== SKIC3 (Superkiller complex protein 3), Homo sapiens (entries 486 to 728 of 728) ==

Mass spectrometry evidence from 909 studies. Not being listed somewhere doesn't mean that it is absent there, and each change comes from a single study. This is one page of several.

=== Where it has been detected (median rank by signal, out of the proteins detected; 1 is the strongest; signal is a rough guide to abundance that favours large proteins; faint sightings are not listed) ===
* BxPC-3 cells — rank 2100 of 3400 (2 studies, 2100 to 2200)
* CA1 region of hippocampus — rank 2700 of 5300 (1 study)
* teratoma — rank 2200 of 3400 (1 study)
* KURAMOCHI cells — rank 2600 of 5100 (1 study)
* Caki-1 cells — rank 2200 of 3400 (1 study)
* colorectal tumor — rank 2900 of 6100 (3 studies, 2700 to 2900)
* LS180 cells — rank 3900 of 11000 (1 study)
* SCC61 cells — rank 2100 of 3300 (1 study)
* monocyte-derived mature dendritic cells — rank 2300 of 3900 (1 study)
* CD34+ bone marrow cells — rank 2400 of 4100 (1 study)
* NB4 cells — rank 2600 of 4900 (2 studies, 2500 to 2800)
* neural progenitor cells — rank 3000 of 6500 (2 studies, 3000 to 3100)
* DLD-1 cells — rank 3100 of 6600 (3 studies, 2800 to 4400)
* temporal cortex — rank 2600 of 4800 (2 studies, 2300 to 3000)
* skin — rank 2300 of 3700 (7 studies, 940 to 3000)
* brainstem — rank 2400 of 4000 (1 study)
* leukemic stem/progenitor cells — rank 3400 of 7800 (1 study)
* CCRF-CEM cells — rank 2300 of 3600 (1 study)
* naive pluripotent stem cells — rank 2500 of 4300 (1 study)
* regulatory T cells — rank 2100 of 3100 (1 study)
* imBMEP-A cells — rank 2300 of 3500 (1 study)
* neutrophils — rank 2400 of 4000 (2 studies, 2000 to 2800)
* substantia nigra — rank 2700 of 5000 (2 studies, 2400 to 3100)
* cerebral cortex — rank 3000 of 6200 (2 studies, 2000 to 4100)
* OPM-2 cells — rank 3500 of 8100 (1 study)
* vertebra bone marrow — rank 2800 of 5400 (1 study)
* T cells — rank 2700 of 4800 (4 studies, 1800 to 2900)
* NCI-H292 cells — rank 3000 of 6000 (1 study)
* HCT116 cells — rank 3300 of 7200 (9 studies, middle half 2300 to 4300)
* colorectal adenoma — rank 3100 of 6300 (2 studies, 3000 to 3200)
* dentate gyrus — rank 2700 of 4900 (1 study)
* OVCAR-3 cells — rank 3600 of 8700 (2 studies, 2900 to 4400)
* HEK293A cells — rank 2600 of 4400 (1 study)
* pelvis bone marrow — rank 2900 of 5500 (1 study)
* NCI-H2030 cells — rank 3000 of 5600 (2 studies, 2600 to 3300)
* ECRF24 cells — rank 2300 of 3300 (1 study)
* subcutaneous adipose tissue — rank 2800 of 4800 (2 studies, 2400 to 3100)
* hepatocytes — rank 2900 of 5200 (2 studies, 2500 to 3200)
* BLM cells — rank 3500 of 7700 (1 study)
* MDA-MB-231 cells — rank 3400 of 7300 (6 studies, 1600 to 5100)
* primary hepatocytes — rank 2900 of 5400 (2 studies, 2800 to 3100)
* temporal artery — rank 2600 of 4200 (1 study)
* premotor cortex — rank 2400 of 3700 (1 study)
* carotid atherosclerotic plaque — rank 2700 of 4400 (1 study)
* mature monocyte-derived dendritic cells (Homo sapiens with human herpesvirus 2) — rank 2500 of 3800 (1 study)
* 1321N1 cells — rank 4200 of 11000 (1 study)
* Burkitt lymphoma tumor — rank 2800 of 4900 (1 study)
* ACHN cells — rank 2400 of 3400 (1 study)
* EGI-1 cells — rank 3100 of 5800 (1 study)
* liver metastasis — rank 3400 of 7000 (1 study)
* low-grade serous ovarian carcinoma cell lines — rank 3000 of 5500 (1 study)
* CD8+ CAR-T cells — rank 3300 of 6400 (1 study)
* telencephalic organoids — rank 3100 of 5900 (1 study)
* NIH:OVCAR-3 cells — rank 2900 of 4900 (1 study)
* OE33 cells — rank 3000 of 5500 (1 study)
* kidney organoids — rank 2700 of 4200 (1 study)
* patient-derived glioblastoma cells — rank 2600 of 4100 (1 study)
* QH cells — rank 2500 of 3500 (1 study)
* hippocampus — rank 2700 of 4200 (3 studies, 1800 to 2900)
* SET-2 cells — rank 3200 of 5900 (1 study)
* double-positive cells — rank 3200 of 5800 (1 study)
* microglia — rank 3600 of 7200 (1 study)
* RCC4 cells — rank 3300 of 6300 (1 study)
* aortic valve — rank 2600 of 3800 (1 study)
* transplanted colon organoids — rank 2900 of 4700 (1 study)
* choroid plexus organoids — rank 3400 of 6300 (1 study)
* CD4+ CAR-T cells — rank 3000 of 5100 (1 study)
* occipital artery — rank 2800 of 4200 (1 study)
* jejunal enteroids — rank 3500 of 6700 (1 study)
* 143B cells — rank 2900 of 4500 (1 study)
* endometrium — rank 2700 of 4000 (1 study)
* monocyte-derived mature dendritic cells (Homo sapiens with Human alphaherpesvirus 1) — rank 2700 of 3900 (1 study)
* BT-474 cells — rank 3400 of 6100 (3 studies, 620 to 3600)
* neurons — rank 3300 of 5800 (1 study)
* KM12L4a cells — rank 3300 of 5600 (1 study)
* iPSC-derived midbrain dopaminergic neurons — rank 3600 of 6800 (2 studies, 2400 to 4900)
* N/TERT-1 keratinocytes — rank 3700 of 6900 (1 study)
* entorhinal cortex — rank 3100 of 4800 (1 study)
* Capan-2 cells — rank 3100 of 4900 (1 study)
* DU145 cells — rank 3500 of 6200 (2 studies, 2700 to 4400)
* RKO cells — rank 3800 of 7100 (4 studies, 2500 to 5000)
* urinary bladder — rank 3100 of 4600 (1 study)
* trophectoderm-like cells — rank 4200 of 8600 (1 study)
* MFM223 and MDA-MB-231 cells — rank 3800 of 6900 (1 study)
* A549-ACE2 cells (Homo sapiens with Severe acute respiratory syndrome-related coronavirus) — rank 3400 of 5700 (1 study)
* jejunal mucosa — rank 3700 of 6400 (1 study)
* perirhinal cortex — rank 3200 of 4900 (1 study)
* IMR-90 cells — rank 4000 of 7500 (1 study)
* stem cell-derived islets — rank 3200 of 4700 (1 study)
* tonsil — rank 3300 of 5000 (1 study)
* hESC-derived organoids — rank 4000 of 7200 (1 study)
* Ishikawa cells — rank 4000 of 6800 (1 study)
* vertebra — rank 3700 of 5700 (1 study)
* germinal vesicle oocytes — rank 3800 of 6000 (1 study)
* head and neck squamous cell carcinoma tumor — rank 4700 of 9200 (1 study)
* interventricular septum — rank 3600 of 5400 (1 study)
* KM12C cells — rank 4000 of 6800 (1 study)
* jejunal enterocytes — rank 4100 of 6200 (1 study)
* HEL92.1.7 cells — rank 4000 of 5800 (1 study)
* MIA PaCa-2 cells — rank 5000 of 8600 (1 study)
* prostate cancer cells — rank 5900 of 9600 (1 study)

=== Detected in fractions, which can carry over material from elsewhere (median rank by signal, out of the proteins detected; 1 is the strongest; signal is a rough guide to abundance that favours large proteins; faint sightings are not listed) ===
* fibroblasts, organelles — rank 210 of 6700 (1 study)
* fibroblasts, organelles (Homo sapiens with Murine respirovirus) — rank 230 of 6700 (1 study)
* cerebral cortex, sarkosyl-insoluble fraction — rank 130 of 1800 (1 study)
* metastatic melanoma tissue, extracellular vesicles — rank 430 of 6000 (1 study)
* plasma cells, cell surface — rank 380 of 3500 (1 study)
* spinal cord, synaptoneurosomes — rank 580 of 5500 (1 study)
* Huh7 cells, cytoplasm — rank 650 of 5700 (1 study)
* fibroblasts, nucleus — rank 720 of 6600 (1 study)
* fibroblasts, nucleus (Homo sapiens with Murine respirovirus) — rank 770 of 6600 (1 study)
* PC-3 cells, extracellular vesicles — rank 640 of 3600 (1 study)
* HEK293F cells, sucrose cushion pellet — rank 540 of 2000 (1 study)
* RPMI 8226 cells, cell surface — rank 710 of 3400 (1 study)
* HEK293 cells, polysome fractions 9-10 — rank 650 of 2900 (1 study)
* fibroblasts, cytosol — rank 980 of 6100 (1 study)
* cerebral cortex, synaptoneurosomes — rank 950 of 5400 (1 study)
* fibroblasts, cytosol (Homo sapiens with Murine respirovirus) — rank 1000 of 5900 (1 study)
* AMO-1 cells, cell surface — rank 720 of 3000 (2 studies, 690 to 740)
* angular gyrus, sarkosyl-insoluble fraction — rank 1200 of 7500 (1 study)
* LNCaP cells, extracellular vesicles — rank 880 of 3800 (1 study)
* ARH-77 cells, cell surface — rank 720 of 2500 (1 study)
* retinal pigment epithelium, mitochondria-enriched fraction — rank 990 of 4100 (1 study)
* L363 cells, cell surface — rank 850 of 3000 (1 study)
* KE-37 cells, centrosomes — rank 860 of 3000 (1 study)
* Expi293F cells, extracellular vesicles — rank 850 of 2900 (1 study)
* ASC52telo cells, extracellular vesicles — rank 970 of 3700 (1 study)
* engineered vascular tissue, ECM-enriched extract (guanidine) — rank 1500 of 7800 (1 study)
* HEK293F cells, cytoplasm — rank 1400 of 5700 (1 study)
* PC-3 cells, membranes — rank 1300 of 4600 (1 study)
* HEK293 cells, soluble fraction — rank 1200 of 4300 (1 study)
* engineered vascular tissue, soluble extract — rank 1800 of 8100 (1 study)
* LAPC-4 cells, extracellular vesicles — rank 1600 of 5600 (1 study)
* IMR-90 cells, insoluble fraction — rank 1900 of 7300 (1 study)

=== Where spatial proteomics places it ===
* nucleus — U2OS cells, THP-1 cells, CFBE41o- cells

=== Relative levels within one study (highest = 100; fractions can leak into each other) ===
* thyroid cancer cells 100, pleura cancer cell lines 80, kidney cancer cell lines 63, soft tissue cancer cell lines 60, down to endometrium cancer cell lines 24
* HT-29 cells 100, induced pluripotent stem cells 87, RKO cells 40
* REH cells cell surface 100, EBV B lymphoblastoid cells cell surface 77, SEM cells cell surface 72, BEL-1 cells cell surface 69, down to RS4;11 cells cell surface 34
* ME-1 cells 100, MM1 cells 85, ML-2 cells 79, THP-1 cells 70, down to RS4;11 cells 7
* SK-MEL-1 cells 100, G-361 cells 98, SH-4 cells 81, A375 cells 71, down to RPMI-7951 cells 47
* TT cells 100, COR-L24 cells 91, KYSE-270 cells 32, SU.86.86 cells 1
* fractions of trophectoderm stem cells: nanovesicles 100, extracellular vesicles 27, whole 26
* SK-N-AS cells 100, HEK293T cells 70, CAL-33 cells 59, Jurkat cells 45
* HEK293T cells 100, RPE1 cells 95, U2OS cells 91, HCT116 cells 37
* SNU-387 cells 100, HuH-1 cells 88, SNU-182 cells 83, PLC/PRF/5 cells 81, down to PH5CH hepatocytes 36
* SK-MEL-2 cells 100, SK-MEL-147 cells 74, NCI-H2030 cells 64, NCI-H1975 cells 59, down to Jurkat cells 27
* Panc 10.05 cells 100, PANC-1 cells 81, AsPC-1 cells 59, HPAC cells 46, down to SW1990 cells 42
* GAMG cells 100, HEK293 cells 81, A549 cells 64, U2OS cells 52, down to K562 cells 3
* SNU-387 cells 100, HuH-1 cells 89, SNU-182 cells 83, PLC/PRF/5 cells 81, down to PH5CH cells 36
* SK-OV-3 cells 100, ES-2 cells 82, CaOV3 cells 75, A2780 cells 66, down to IGROV1 cells 13
* fractions of neural stem cells: cytosol 100, whole 55, nucleus 43
* MOLM-16 cells 100, NOMO-1 cells 26, K562 cells 8
* fractions of MDA-MB-231 cells: large extracellular vesicles 100, blebbisomes 23, small extracellular vesicles 20, motile vesicles 14

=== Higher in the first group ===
* human Calu-3 cells; SARS-CoV-2 infection (24 h) vs mock: 1.4× (n=3)
* AIFM1 complex size-exclusion fractions (100-200 kDa) of lysates from human HEK293T cells; AIFM1 knockout vs wild type: quantified only in AIFM1 KO (n=4)
* human HEK293T cells; MG132 vs DMSO in cysteine-free medium: 2.3× (n=4)
* human HT-1080 cells; PSTK knockout vs wild type: 1.6× (n=5)
* human HT-1080 cells; PSTK knockout vs wild type, both treated with BSO: 1.6× (n=5)
* human hTERT RPE-1 retinal pigment epithelial cells; ionizing radiation-induced senescence vs proliferating cells: 1.8× (n=4)
* induced hepatocytes differentiated from human iPSCs in culture vs human induced pluripotent stem cells; induced hepatocytes vs iPSCs, both control: 1.6× (n=5)
* H9 human embryonic stem cells differentiating into induced neurons by NGN2 induction; day 4 vs day 0 of neuronal differentiation: 1.4× (n=2)
* H9 human embryonic stem cells differentiating into induced neurons by NGN2 induction; day 6 vs day 0 of neuronal differentiation: 1.4× (n=2)
* H9 human embryonic stem cells differentiating into induced neurons by NGN2 induction; day 8 vs day 0 of neuronal differentiation: 1.3× (n=2)
* H9 human embryonic stem cells differentiating into induced neurons by NGN2 induction; day 10 vs day 0 of neuronal differentiation: 1.4× (n=2)
* H9 human embryonic stem cells differentiating into induced neurons by NGN2 induction; day 12 vs day 0 of neuronal differentiation: 1.4× (n=2)
* human iPSC-derived cells carrying doxycycline-inducible NGN2, cultured feeder-free; day 7 of neuronal induction vs undifferentiated iPSCs: 2× (n=3)
* human iPSC-derived cells carrying doxycycline-inducible NGN2, cultured feeder-free; day 14 of neuronal induction vs undifferentiated iPSCs: 2× (n=3)
* human NGN3-inducible iPSC-derived neurons (NGN3m line) differentiated in culture; day 5 vs day 0 of doxycycline-induced NGN3 differentiation: 1.5× (n=3)
* liver tissue from patients with hepatocellular carcinoma; hepatocellular carcinoma tumor vs adjacent non-tumor tissue: 2× (n=124)
* mitochondria isolated from human MCF-7 cells; ruxolitinib vs untreated, both in hypoxia (1% O2): 6.3×
* human MDA-MB-231 breast cancer cells; palbociclib (7 days) vs DMSO, in serum-containing medium: 1.8× (n=2)
* human MDA-MB-231 breast cancer cells; palbociclib (7 days) vs DMSO, serum-free medium for the last 24 h: 1.9× (n=3)
* human pancreatic ductal adenocarcinoma cells; JWJ-01-306 (5 days) vs DMSO: 1.9× (n=3)
* human ReNcell neural stem cells differentiated into neurons; day 3 vs day 0 of neuronal induction, 2D culture: 1.4× (n=2)
* human ReNcell neural stem cells differentiated into neurons; day 8 vs day 0 of neuronal induction, 2D culture: 1.6× (n=2)
* human ReNcell neural stem cells differentiated into neurons; day 18 vs day 0 of neuronal induction, 2D culture: 1.6× (n=2)
* human ReNcell neural stem cells differentiated into neurons; day 8 vs day 0 of neuronal induction, 3D culture: 1.3× (n=2)
* human ReNcell neural stem cells differentiated into neurons; day 18 vs day 0 of neuronal induction, 3D culture: 1.5× (n=2)
* full-thickness skin biopsies from leg wounds of healthy older adults; 7 days after wounding vs 1 day after wounding: 1.4× (n=14)
* human naive pluripotent stem cells differentiated in 2D culture toward trophectoderm; 2% DMSO vs N2B27 medium without DMSO: 1.6×

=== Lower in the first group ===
* human 22Rv1 prostate cancer cells vs human RWPE-1 benign prostate epithelial cells; 22Rv1 prostate cancer cells vs benign RWPE-1 cells, both in MEM: 2.1× (n=3)
* human A375 melanoma cells; CR-1-31-B (10 nM, 36 h) vs DMSO: 1.6× (n=4)
* primary human brain astrocytes cultured from healthy cortical tissue; HIV-1 and SARS-CoV-2 co-infection vs mock: 1.4× (n=3)
* primary B cells isolated from human peripheral blood and cultured; EBV infection (2 days) vs uninfected: 1.3× (n=3)
* microdissected parenchymal regions of pancreas from pancreatic ductal adenocarcinoma patients; neoplastic parenchyma vs histologically healthy acinar parenchyma: 1.6× (n=9)
* laser-microdissected epithelial cells from human fallopian tube lesions and high-grade serous carcinoma; invasive carcinoma vs FOXJ1-negative epithelium: 2× (n=6)
* human HAP1 cells; IFNα2a vs untreated, in USP18 knockout: quantified only in KO (n=3)
* human HCT116 cells; indisulam (24 h) vs DMSO: 1.6× (n=6)
* human HEK293T cells; chronic heat stress 39 °C for 1 day vs 37 °C, wild type: 1.7× (n=3)
* human HEK293T cells; chronic heat stress 39 °C for 4 days vs 37 °C, Hsp90α knockout: 1.7× (n=3)
* human HFF-1 foreskin fibroblasts; HCMV infection (48 h) vs mock, in wild-type cells: 1.5× (n=4)
* human HFF-1 foreskin fibroblasts; HCMV infection (72 h) vs mock, in wild-type cells: 1.9× (n=4)
* human HFF-1 foreskin fibroblasts; HCMV infection (72 h) vs mock, in ZAP knockout cells: 1.9× (n=4)
* human HMC3 microglial cells; narciclasine (24 h) vs DMSO: 1.9× (n=3)
* proliferative early-passage human IMR90 lung fibroblasts; DMAG-17 (3 days) vs untreated: 1.6× (n=3)
* human induced pluripotent stem cells 201B7 vs human dermal fibroblasts HDF1388 in culture; iPSC 201B7 vs parental dermal fibroblasts: 1.7× (n=3)
* human Ff-I01 iPSCs differentiated into hepatocyte-like cells in 2D culture; day 4 of differentiation vs day 0 iPSCs: 1.4× (n=2)
* human Ff-I01 iPSCs differentiated into hepatocyte-like cells in 2D culture; day 7 of differentiation vs day 0 iPSCs: 2.3× (n=3)
* human Ff-I01 iPSCs differentiated into hepatocyte-like cells in 2D culture; day 9 of differentiation vs day 0 iPSCs: 1.8× (n=3)
* human Ff-I01 iPSCs differentiated into hepatocyte-like cells in 2D culture; day 11 of differentiation vs day 0 iPSCs: 1.5× (n=3); this study has 2 more such comparisons
* human K029A melanoma cells; chronic BRAF-inhibitor resistant vs parental, both DMSO-treated: 1.4× (n=3)
* formalin-fixed paraffin-embedded liver tissue from patients with hepatocellular carcinoma; lymphocyte-rich hepatocellular carcinoma vs adjacent normal tissue: 1.8× (n=13)
* human LNCaP prostate cancer cells vs human RWPE-1 benign prostate epithelial cells; LNCaP prostate cancer cells vs benign RWPE-1 cells, both in MEM: 1.7× (n=3)
* WHO grade I meningioma tumour tissue from patients; formalin-fixed paraffin-embedded vs fresh frozen preservation: 1.6× (n=8)
* formalin-fixed paraffin-embedded pancreas tissue from people; acinar cell carcinoma vs normal: 1.7× (n=9)
* formalin-fixed paraffin-embedded pancreas tissue from people; pancreatoblastoma vs normal: 2.2× (n=9)
* formalin-fixed paraffin-embedded pancreas tissue from people; pancreatic ductal adenocarcinoma vs normal: 2.1× (n=9)
* human PaTu-8902 pancreatic cancer cells; 500 nM brequinar (7 days) vs DMSO: 1.4× (n=3)
* human PaTu-8902 pancreatic cancer cells; 5 uM brequinar (7 days) vs DMSO: 1.4× (n=3)
* human SH-SY5Y neuroblastoma cells; retinoic acid (7 days) vs vehicle: 1.7× (n=3)
* human SW620 colorectal cancer cells; oxaliplatin vs untreated, both with OGT knockdown: quantified only in siOGT (n=3)

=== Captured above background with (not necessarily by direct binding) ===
* anti-FLAG pull-downs from human BT-16 atypical teratoid rhabdoid tumor cells; 3xFLAG-AMBRA1 pull-down vs 3xFLAG alone: quantified only in BT16 AMBRA1 (n=5)
* anti-FLAG pull-downs from human CHLA-266 atypical teratoid rhabdoid tumor cells; 3xFLAG-AMBRA1 pull-down vs 3xFLAG alone, both with pevonedistat: 2.1× (n=5)
* streptavidin pull-downs of biotinylated proteins from human cells with doxycycline-inducible TurboID fusions; RAF1 catalytic domain-TurboID vs GFP-TurboID, both in full medium: 2× (n=3)
* streptavidin pull-downs of biotinylated proteins from human cells with doxycycline-inducible TurboID fusions; RAF1 catalytic domain-TurboID vs GFP-TurboID, both amino acid starved for 30 min: 2× (n=3)
* BioID proximity-labeling pull-downs from human Flp-In T-REx 293 cells; BirA-ADAR1 p110 vs BirA-GFP, both poly(I:C) treated: quantified only in p110 poly(I:C) (n=3)
* GFP-Trap pull-downs from human HEK-293 T-REx Flp-In cells; GFP-METTL9 pull-down vs GFP alone: 3.3× (n=3)
* anti-FLAG immunoprecipitates from human HEK293 cells expressing FLAG-PYROXD1 vs anti-FLAG immunoprecipitates from human HEK293 cells (parental); FLAG-PYROXD1 pull-down vs parental control, without NADP+: 5.2× (n=3)
* anti-FLAG immunoprecipitates from human HEK293 cells expressing FLAG-PYROXD1 vs anti-FLAG immunoprecipitates from human HEK293 cells (parental); FLAG-PYROXD1 pull-down vs parental control, with NADP+: 8.8× (n=3)
* StrepTactin pull-downs from human HEK293 Flp-In T-REx cells; G73,74A FUBI-eS30-StHA pull-down vs HASt-GFP pull-down: quantified only in G73,74A mutant (n=3)
* StrepTactin pull-downs from human HEK293 Flp-In T-REx cells; G74V FUBI-eS30-StHA pull-down vs HASt-GFP pull-down: quantified only in G74V mutant (n=3)
* anti-FLAG pull-downs from human Flp-In T-REx HEK293 cells inducibly expressing V5-FLAG-tagged GCase or empty vector; wild-type GCase pull-down vs empty vector control: 3.4× (n=2)
* antibody-guided proximity-labeling pull-downs from human HEK293T cells; anti-SSBP1 antibody vs control IgG: 5.7× (n=3)
* Strep affinity pull-downs from human HEK293T cells; TwinStrep-AMPK alpha1 pull-down vs vector control pull-down: 21× (n=3)
* anti-GFP co-IPs from human HEK293T cells expressing eGFP-tagged proteins; wild-type eGFP-FUS co-IP vs FLAG-eGFP control co-IP: quantified only in WT FUS (n=3)
* anti-GFP co-IPs from human HEK293T cells expressing eGFP-tagged proteins; P525L eGFP-FUS co-IP vs FLAG-eGFP control co-IP: quantified only in P525L FUS (n=3)
* StrepII pull-downs from human HEK293T cells; StrepII-GIGYF2 pull-down with RNase A vs mock transfection beads: 3× (n=3)
* NME1 pull-downs from human HEK293T cell lysate; oligo-pS94-NME1 bait vs unphosphorylated NME1 bait: 3.1× (n=4, technical repeats)
* RNA-binding protein pull-downs from human Jurkat T cells co-incubated with EVs from RBE cells; EV RNA-tagged pull-down vs control, 3 h co-incubation: quantified only in EV RNA 3 h (n=3)
* anti-HSP27 immunoprecipitations from human PC-3 prostate cancer cells; HSP27 immunoprecipitation vs beads-only control: 5.1× (n=3)
* streptavidin pull-downs from human SH-SY5Y cells stably expressing myc-APEX2-CCNF; APEX2-CCNF biotinylation with biotin-phenol vs without biotin-phenol: 4.1× (n=3)

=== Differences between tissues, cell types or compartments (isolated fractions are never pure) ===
* Homo sapiens CD4+ T cells; nucleus vs cytosol, resting cells: 4.4× lower (n=3)
* Homo sapiens CD4+ T cells; membrane/organelle fraction vs cytosol, resting cells: 3.2× lower (n=3)
* Homo sapiens cultured cells; nucleus vs cytoplasm in mock-infected cells: 19× lower (n=4)
* Homo sapiens; fibroblasts vs iPSCs: 1.6× higher (n=3)
* Homo sapiens; foreskin fibroblasts vs HS980 embryonic stem cells: 1.5× higher (n=3)
* Homo sapiens HEK293F cells; nuclear fraction vs cytoplasmic fraction: 2.9× lower (n=4)
* Homo sapiens; HepG2 cells vs PH5CH hepatocytes: 1.7× higher (n=3)
* Homo sapiens; HLE cells vs PH5CH hepatocytes: 1.9× higher (n=3)
* Homo sapiens; HUVECs vs iPSCs: 2.1× higher (n=3)
* human neural stem cells; nucleus vs cytosol: 2.3× lower (n=4)
* Homo sapiens; regulatory T cells vs conventional CD4+ T cells: 1.6× lower (n=3)
* Homo sapiens; RKO cells vs iPSCs: 2.1× lower (n=3)
* Homo sapiens trophectoderm stem cells; extruded nanovesicles vs whole cell lysate: 3.3× higher (n=5)